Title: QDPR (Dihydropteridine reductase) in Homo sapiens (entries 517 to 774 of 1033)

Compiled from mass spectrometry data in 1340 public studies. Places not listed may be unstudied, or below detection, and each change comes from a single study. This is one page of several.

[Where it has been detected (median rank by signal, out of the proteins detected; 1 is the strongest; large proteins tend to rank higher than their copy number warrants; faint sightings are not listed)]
surgical drain fluid  #1000 of 1700 (1 study)
amnion  #1200 of 2100 (1 study)
Calu-3 cells  #2200 of 7400 (2 studies, 1800 to 2500)
MUTZ-3 cells  #1600 of 4200 (1 study)
H1944 cells  #1300 of 2700 (1 study)
cytotrophoblast progenitor cells  #1400 of 2900 (1 study)
SNU-C5 cells (Homo sapiens with Escherichia coli)  #2400 of 9100 (1 study)
ileum  #1500 of 3500 (1 study)
Caco-2 cells (Homo sapiens with Severe acute respiratory syndrome coronavirus 2)  #1800 of 5100 (4 studies, 1600 to 2200)
iPSC-derived endothelial cells  #2100 of 6700 (1 study)
T cells  #1400 of 3000 (5 studies, 1100 to 1800)
KYSE-270 cells  #2300 of 8300 (1 study)
kidney tubular epithelial cells  #2500 of 9200 (1 study)
bone marrow reticulocytes  #1100 of 1700 (1 study)
craniopharyngioma  #1600 of 3600 (1 study)
prostate tumor orthograft (Homo sapiens with Mus musculus)  #1400 of 3000 (1 study)
NIH:OVCAR-3 cells  #1800 of 4900 (1 study)
MRC-5 cells  #1800 of 4700 (2 studies, 1600 to 2000)
lung airway cells  #1000 of 1500 (1 study)
OE19 cells  #1500 of 3200 (1 study)
adipose tissue mast cells  #1400 of 3000 (1 study)
blood neutrophils  #1600 of 3800 (9 studies, middle half 1100 to 1900)
monocyte-derived mature dendritic cells  #1600 of 3900 (1 study)
astrocytes  #1800 of 4800 (2 studies, 960 to 2700)
2102Ep cells  #1500 of 3200 (1 study)
HEK293T cells  #2000 of 5600 (38 studies, middle half 1700 to 2800)
NB4 cells  #1800 of 4900 (2 studies, 1300 to 2400)
A549 cells (Homo sapiens with Severe acute respiratory syndrome coronavirus 2)  #1700 of 4100 (4 studies, 1300 to 2100)
lymph node  #1200 of 2000 (1 study)
pelvis  #1900 of 5400 (1 study)
glioblastoma primary cells  #1500 of 3200 (1 study)
intestine  #1300 of 2600 (1 study)
PEER cells  #1500 of 3400 (1 study)
H441 cells  #2300 of 7700 (2 studies, 1800 to 2900)
induced regulatory T cells  #1600 of 3500 (1 study)
Huh7 cells (Homo sapiens with Poliovirus)  #1100 of 1800 (1 study)
ME-1 cells  #2000 of 5800 (1 study)
bone marrow mesenchymal stromal cells  #1900 of 4800 (2 studies, 1800 to 1900)
aortic endothelial cells  #2100 of 6100 (2 studies, 1700 to 2500)
mural thrombus  #1100 of 1700 (1 study)
RPMI-8226 cells  #2100 of 6200 (2 studies, 1900 to 2300)
intrahepatic cholangiocarcinoma cell lines  #1400 of 2700 (1 study)
endothelial cells  #1800 of 4300 (1 study)
ES-2 cells  #1900 of 4800 (1 study)
tonsil  #1600 of 3600 (2 studies, 1100 to 2100)
SUIT-2.028 cells  #1100 of 1700 (1 study)
SNU-423 cells  #2200 of 6600 (1 study)
triple-negative breast cancer cells  #1300 of 2300 (1 study)
K562 cells  #2100 of 6100 (21 studies, middle half 1600 to 2700)
OKF6/TERT1 cells  #1800 of 4100 (1 study)
SNU-C5 cells  #2400 of 8000 (1 study)
SK-N-SH cells (Homo sapiens with Japanese encephalitis virus)  #1500 of 3200 (1 study)
PC-3 cells  #2200 of 6600 (8 studies, middle half 2100 to 2400)
NCI-H838 cells  #1500 of 3100 (1 study)
AsPC-1 cells  #1700 of 4000 (3 studies, 1500 to 2600)
GAMG cells  #2300 of 7000 (2 studies)
KARPAS-45 cells  #1600 of 3400 (1 study)
CD34+ bone marrow cells  #1800 of 4100 (1 study)
esophagus  #1900 of 4600 (4 studies, 1100 to 2100)
Huh7 xenograft tumor (Homo sapiens with Mus musculus)  #1800 of 4400 (1 study)
NCI-H292 cells  #1200 of 2000 (1 study)
CD8+ T cells  #1400 of 2600 (3 studies, 1200 to 1700)
mesangial cells  #2300 of 6800 (1 study)
MDA-MB-231 cells  #1900 of 4800 (30 studies, middle half 1500 to 2400)
DLD-1 cells  #1800 of 4200 (8 studies, middle half 1700 to 2300)
skin mast cells  #1500 of 2900 (1 study)
EA.hy926 cells  #2500 of 7900 (2 studies, 1900 to 3100)
intestinal epithelial cell monolayers  #2100 of 5500 (1 study)
SQ20B cells  #1600 of 3200 (1 study)
HEK293T cells (Homo sapiens with Severe acute respiratory syndrome coronavirus 2)  #2000 of 5200 (1 study)
chronic lymphocytic leukemia cells  #1700 of 3800 (3 studies, 1600 to 1900)
SK-N-SH cells  #1600 of 3300 (1 study)
EOL-1 cells  #2100 of 5900 (1 study)
intermediate monocytes  #1800 of 4100 (1 study)
U-937 cells  #2200 of 6100 (4 studies, 1600 to 3700)
A431 cells  #2500 of 7900 (3 studies, 2300 to 5000)
A549 cells (Homo sapiens with Simian adenovirus Y25 with Severe acute respiratory syndrome coronavirus 2)  #2300 of 6400 (1 study)
HCT-15 cells  #2200 of 5900 (2 studies, 1300 to 3000)
peripheral blood AML blasts  #2100 of 5500 (1 study)
NCI-H1568 cells  #2400 of 7200 (1 study)
A2780 cells  #2400 of 7300 (3 studies, 1900 to 2600)
glioma stem cells  #2400 of 7000 (3 studies, 1100 to 2800)
bronchial epithelial cells (Homo sapiens with Severe acute respiratory syndrome coronavirus 2)  #2100 of 5400 (1 study)
myospheres  #1400 of 2500 (1 study)
thymus  #1600 of 3100 (1 study)
MEL202 R625G-DEG cells  #2500 of 7900 (1 study)
organotypic epidermis  #2300 of 6700 (1 study)
MAST109 cells  #2700 of 8700 (1 study)
internal thoracic artery endothelial cells  #1600 of 3000 (1 study)
liver sinusoidal endothelial cells  #2400 of 6800 (1 study)
cervical squamous cell carcinoma cells  #2300 of 6300 (1 study)
alveolar type 2 epithelial cells  #1500 of 2600 (1 study)
giant cell tumor of bone cells  #2400 of 7000 (1 study)
OCI-AML3 cells  #1900 of 4300 (3 studies, 1600 to 2700)
HPAF-II cells  #1500 of 2700 (3 studies, 640 to 2600)
monocyte-derived mature dendritic cells (Homo sapiens with Human alphaherpesvirus 2)  #1800 of 3900 (1 study)
LNCaP-abl cells  #1300 of 1900 (1 study)
circulating osteoprogenitor cells  #1600 of 2900 (1 study)
HPNE cells  #2100 of 4900 (1 study)
aortic smooth muscle cells  #2100 of 5300 (1 study)
A-498 cells  #2100 of 5300 (2 studies, 1300 to 3000)
acute myeloid leukemia cells  #1900 of 4300 (1 study)
lymphoma cell lines  #2800 of 9100 (1 study)
PNT1A cells  #2200 of 5300 (1 study)
3D bone model  #1700 of 3300 (1 study)
OCI-AML2 cells  #2100 of 5200 (2 studies, 1500 to 2800)
podocytes  #1500 of 2700 (2 studies, 1200 to 1800)
LPS141 cells  #2400 of 6600 (1 study)
HSB-2 cells  #1700 of 3300 (1 study)
HEL cells  #2200 of 5500 (1 study)
low-density neutrophils  #1700 of 3200 (1 study)
RD cells (Homo sapiens with Enterovirus A71)  #1500 of 2600 (1 study)
HCC1937 cells  #1900 of 4100 (1 study)
CD8+ T cell clones  #1600 of 2800 (1 study)
Ramos cells  #2200 of 5500 (4 studies, 1000 to 2900)
pancreatic cancer cell lines  #1800 of 3500 (1 study)
amniotic fluid cells  #1600 of 2700 (1 study)
QBI-293 cells  #2500 of 7000 (1 study)
HCCLM3 cells  #2300 of 5800 (1 study)
KGN cells  #1900 of 4100 (3 studies, 1900 to 2100)
GSC456 glioblastoma stem cells  #2500 of 7000 (1 study)
Hs 766T cells  #1500 of 2400 (2 studies, 1400 to 1600)
BJ fibroblasts  #1500 of 2500 (1 study)
bone marrow mesenchymal stem cells  #1900 of 4000 (3 studies, 510 to 2200)
SCC13 cells  #2000 of 4400 (1 study)
PL-21 cells  #2300 of 5700 (1 study)
BxPC-3 cells  #1800 of 3300 (3 studies, 1600 to 1800)
bronchial epithelial cells (Homo sapiens with Severe acute respiratory syndrome-related coronavirus)  #2300 of 5400 (1 study)
NCI-H2030 cells  #2300 of 5600 (2 studies, 2200 to 2400)
pleura  #2300 of 5500 (1 study)
A549-hACE2 cells  #2500 of 6700 (1 study)
TEX cells  #2500 of 6800 (1 study)
A549-hACE2 cells (Homo sapiens with Severe acute respiratory syndrome coronavirus 2)  #2500 of 6700 (1 study)
HFF-1 cells (Homo sapiens with Human betaherpesvirus 5)  #2200 of 5100 (1 study)
ABC-1 cells  #1800 of 3300 (1 study)
SW1710 cells  #1600 of 2500 (1 study)
embryonic stem cells  #2600 of 7200 (5 studies, 740 to 3000)
HFFF-TERT fibroblasts (Homo sapiens with Human betaherpesvirus 5)  #2600 of 7000 (2 studies, 2100 to 3100)
Caki-2 cells  #1800 of 3300 (1 study)
RERF-LC-KJ cells  #1800 of 3300 (1 study)
MFM223 and MDA-MB-231 cells  #2600 of 6900 (1 study)
JSQ-3 cells  #1800 of 3300 (1 study)
HEK293 cells  #2600 of 6700 (38 studies, middle half 1800 to 3700)
AMO-1 cells  #2300 of 5300 (1 study)
Hs 578T cells  #2400 of 5600 (2 studies, 1700 to 3000)
MDA-MB-231-LM2 cells  #2400 of 5600 (1 study)
iPSC-derived cardiac cells  #2600 of 6800 (1 study)
Mast97 cells  #3000 of 8700 (1 study)
dermal lymphatic endothelial cells  #2200 of 4600 (1 study)
U1 cells (Homo sapiens with Human immunodeficiency virus 1)  #2600 of 6400 (1 study)
foreskin fibroblasts  #1800 of 3000 (3 studies, 1100 to 3900)
MCF-7 cells  #2600 of 6400 (19 studies, middle half 2200 to 3300)
OCI-AML5 cells  #2500 of 5900 (1 study)
hepatic stellate cells  #2600 of 6400 (1 study)
WPMY-1 cells  #1800 of 3100 (1 study)
LM3 cells  #2300 of 5300 (1 study)
SGBS preadipocytes  #1600 of 2600 (1 study)
umbilical cord blood  #1500 of 2200 (1 study)
1BR3-hTERT cells  #2800 of 7400 (1 study)
pelvis bone marrow  #2400 of 5500 (1 study)
NCI-H23 cells  #2500 of 6100 (2 studies, 2000 to 3100)
SiHa cells (Homo sapiens with Human papillomavirus type 16)  #2000 of 3900 (1 study)
brown adipocytes  #1800 of 3100 (1 study)
ERα-CALUX cells  #2200 of 4700 (1 study)
KM12L4a cells  #2400 of 5600 (1 study)
cancer cell lines  #2700 of 6900 (2 studies, 2300 to 3100)
nasal epithelium ALI culture (Homo sapiens with Severe acute respiratory syndrome coronavirus 2)  #2100 of 4300 (1 study)
SET-2 cells  #2500 of 5900 (1 study)
cancer-associated fibroblasts  #2700 of 6700 (2 studies, 2200 to 3100)
A673 cells  #2500 of 5900 (2 studies, 2500 to 2600)
fibroblasts (Homo sapiens with Murine respirovirus)  #2800 of 7300 (1 study)
NCI-H1650 cells  #1900 of 3300 (1 study)
KM12 cells  #2700 of 6700 (1 study)
cholangiocytes  #2800 of 7500 (1 study)
OVCAR-3 cells  #3100 of 8700 (2 studies, 1400 to 4700)
BT40 cells  #2200 of 4600 (1 study)
nasal epithelium ALI culture  #2200 of 4300 (1 study)
SKM-1 cells  #2600 of 6000 (1 study)
HFFF-TERT fibroblasts (Homo sapiens with human cytomegalovirus)  #2500 of 5800 (1 study)
fibroblasts  #2700 of 6800 (5 studies, 1700 to 4000)
H226 cells  #1900 of 3100 (1 study)
Ishikawa cells  #2400 of 5400 (2 studies, 2400 to 2500)
HEK293 Flp-In cells  #3100 of 8400 (1 study)
SIG-M5 cells  #2600 of 5800 (1 study)
T-ALL cells  #2300 of 4800 (2 studies, 1100 to 3600)
LN-229 cells  #1800 of 2900 (1 study)
ovarian clear cell carcinoma cells  #2600 of 6100 (1 study)
skull bone marrow  #2200 of 4300 (1 study)
KG-1a cells  #2600 of 6000 (1 study)
HK-2 cells (Homo sapiens with Severe acute respiratory syndrome coronavirus 2)  #2200 of 4300 (1 study)
monocytes (Homo sapiens with Zika virus)  #1800 of 2800 (1 study)
AC16 cells  #2700 of 6500 (2 studies, 1700 to 3800)
activated CD4+ T cells  #2000 of 3400 (1 study)
naive pluripotent stem cells  #2200 of 4300 (1 study)
placental villi  #1900 of 3200 (1 study)
Tig120 fibroblasts  #2000 of 3500 (1 study)
A549-ACE2 cells  #2600 of 5700 (3 studies, 1800 to 2900)
WI-38 cells  #1700 of 2500 (1 study)
A549-ACE2 cells (Homo sapiens with Severe acute respiratory syndrome coronavirus 2)  #2600 of 5700 (3 studies, 1500 to 3100)
spleen  #2000 of 3200 (1 study)
gastric cancer cell lines  #3000 of 7500 (1 study)
low-grade serous ovarian cancer cells  #2000 of 3400 (1 study)
adipose-derived stem cells  #1900 of 3100 (1 study)
C-28/I2 cells  #2100 of 3800 (1 study)
monocytes  #1900 of 2900 (4 studies, 1000 to 2300)
meibomian gland carcinoma cells  #2100 of 3800 (1 study)
PEO1 cells  #2800 of 6300 (1 study)
HFFF-TERT fibroblasts  #2900 of 6900 (2 studies, 2300 to 3600)
SCC61 cells  #2000 of 3300 (1 study)
OCI cells  #1800 of 2600 (1 study)
HFF-1 cells (Homo sapiens with Monkeypox virus)  #2000 of 3000 (1 study)
PLB-985 cells  #2700 of 5900 (1 study)
OVCAR-8 cells  #2800 of 6000 (3 studies, 1100 to 3500)
143B cells  #2400 of 4500 (1 study)
ML-2 cells  #2700 of 5800 (1 study)
placental villi (Homo sapiens with Zika virus)  #2000 of 3200 (1 study)
HFFF-TERT fibroblasts (Homo sapiens with Vaccinia virus)  #3000 of 6900 (2 studies, 2400 to 3600)
A549 cells (Homo sapiens with Human adenovirus C serotype 5)  #2700 of 5600 (1 study)
SK-HEP-1 cells  #2200 of 3600 (1 study)
THP-1 cells (Homo sapiens with Semliki Forest virus)  #2500 of 4900 (1 study)
AML blasts  #2800 of 5800 (2 studies, 1800 to 3700)
lung microvascular endothelial cells  #2500 of 4600 (1 study)
SK-N-SH cells (Homo sapiens with Severe acute respiratory syndrome coronavirus 2)  #2500 of 4600 (1 study)
MCF7 and T47D cells  #3200 of 7400 (1 study)
RH36 cells  #2400 of 4300 (1 study)
T47D cells  #2800 of 5600 (5 studies, 1500 to 3500)
Flp-In 293 cells  #3300 of 7700 (1 study)
IGROV1 cells  #2700 of 5200 (1 study)
KCNR cells  #3500 of 8700 (1 study)
Panc-1 cells  #3200 of 7200 (4 studies, 1900 to 4600)
LM2 cells  #3200 of 7400 (1 study)
KBM-7 cells  #3300 of 7500 (1 study)
UM-UC-3 cells  #2400 of 4100 (2 studies, 1500 to 3400)
RPE1 cells  #2400 of 3800 (4 studies, 1600 to 3100)
DAOY cells  #3000 of 5900 (2 studies, 2000 to 4000)
THP-1 macrophages (Homo sapiens with Vaccinia virus)  #3300 of 7200 (1 study)
glioblastoma stem cells  #2300 of 3400 (1 study)
CD4+ T cells  #3400 of 7700 (3 studies, 1300 to 3600)
AC16 cells (Homo sapiens with Severe acute respiratory syndrome coronavirus 2)  #2600 of 4400 (1 study)
HUVEC-CS cells  #3000 of 5900 (1 study)
urothelial tumor cells  #2400 of 3700 (1 study)
MDA-MB-468 cells  #2900 of 5600 (3 studies, 2700 to 3200)
oral squamous cell carcinoma  #2700 of 4600 (1 study)
OV81.2 cells  #3400 of 7200 (1 study)
SK-BR-3 cells  #3000 of 5600 (1 study)
astrocytes (Homo sapiens with Human immunodeficiency virus 1 with Severe acute respiratory syndrome coronavirus 2)  #3000 of 5600 (1 study)
astrocytes (Homo sapiens with Severe acute respiratory syndrome coronavirus 2)  #3000 of 5600 (1 study)
LNCaP AI cells  #3300 of 6700 (1 study)
22Rv1 cells  #3000 of 5500 (4 studies, 1300 to 3200)
HFFF2 cells (Homo sapiens with Human betaherpesvirus 5)  #3400 of 6800 (1 study)
ovarian carcinoma  #2800 of 4400 (1 study)
HMC3 cells  #3700 of 8100 (2 studies, 2500 to 5000)
BT-20 cells  #3300 of 6000 (2 studies, 1500 to 5000)
HFFF2 cells  #3400 of 6700 (1 study)
BT-549 cells  #3500 of 7000 (3 studies, 1500 to 3800)
MDA-MB-415 cells  #2700 of 4000 (1 study)
NCI-H660 cells  #4200 of 9500 (1 study)
Mono-Mac-6 cells  #3400 of 6000 (1 study)